PC 42:11

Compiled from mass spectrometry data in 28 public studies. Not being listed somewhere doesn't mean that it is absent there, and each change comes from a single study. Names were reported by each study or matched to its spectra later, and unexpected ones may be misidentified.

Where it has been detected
- liver (Mus musculus) | 5 studies
- blood serum (Homo sapiens) | 3 studies
- kidney (Mus musculus) | 3 studies
- skeletal muscle (Mus musculus) | 3 studies
- retina (Mus musculus) | 3 studies
- blood plasma (Homo sapiens) | 2 studies
- blood serum (Mus musculus) | 2 studies
- brain (Mus musculus) | 2 studies
- skeletal muscle (Danio rerio) | 1 study
- prostate (Homo sapiens) | 1 study
- MIA PaCa-2 cells (Homo sapiens) | 1 study
- Hep3B cells (Homo sapiens) | 1 study
- blood plasma (Mus musculus) | 1 study
- sciatic nerve (Mus musculus) | 1 study
- epididymal adipose tissue (Mus musculus) | 1 study
- cerebral cortex (Mus musculus) | 1 study
- heart (Mus musculus) | 1 study
- spinal cord (Mus musculus) | 1 study
- blood plasma (Rattus norvegicus) | 1 study
- supraspinatus muscle (Rattus norvegicus) | 1 study
- distal colon (Rattus norvegicus) | 1 study
- colon (Rattus norvegicus) | 1 study
- intestinal neoplasm (Rattus norvegicus) | 1 study
- cultured cells (Trypanosoma brucei brucei) | 1 study

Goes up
- colon of rats | fish oil vs control | 5.1-fold (n=3)
- colon of rats | fish oil vs no fish oil, both with AOM | 4.8-fold (n=3)
- distal colon of rats | fish oil vs no fish oil, without tumor | 4.5-fold (n=3)
- distal colon of rats | fish oil vs no fish oil, with tumor | 2.9-fold (n=3)

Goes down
- cultured bloodstream-form Trypanosoma brucei brucei strain 427 cells | MMV688279 (0.5 µM, 5 h) vs DMSO | 2.4-fold (n=4)
- cultured bloodstream-form Trypanosoma brucei brucei strain 427 cells | MMV688776 (0.5 µM, 5 h) vs DMSO | 2.2-fold (n=3)
- cultured bloodstream-form Trypanosoma brucei brucei strain 427 cells | MMV688796 (0.5 µM, 5 h) vs DMSO | 1.6-fold (n=3)
- cultured bloodstream-form Trypanosoma brucei brucei strain 427 cells | MMV688797 (0.5 µM, 5 h) vs DMSO | 1.8-fold (n=4); this study has 3 more such comparisons
- human Hep3B cells expressing wild-type PNPLA3 | oleic acid (24 h) vs basal medium, in wild-type PNPLA3 cells | 2.8-fold (n=12)
- human Hep3B cells expressing PNPLA3(I148M) | oleic acid (24 h) vs basal medium, in PNPLA3(I148M) cells | 5.1-fold (n=12)
- left supraspinatus muscle of rats | 30 days after rotator cuff tear vs before tear | 3.4-fold (n=5)
- left supraspinatus muscle of rats | 60 days after rotator cuff tear vs before tear | 2-fold (n=5)